# Gallus gallus MTHFS (5-formyltetrahydrofolate cyclo-ligase)

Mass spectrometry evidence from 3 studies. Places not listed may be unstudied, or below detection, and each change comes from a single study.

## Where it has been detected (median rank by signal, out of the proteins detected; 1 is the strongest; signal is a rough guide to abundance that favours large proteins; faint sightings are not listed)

liver [rank 1500 of 5300 (1 study)]
midbrain [rank 3000 of 5800 (1 study)]

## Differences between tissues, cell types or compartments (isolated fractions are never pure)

Gallus gallus embryo cells; migrasomes (collagen) vs cell body: 2.4× lower (n=3)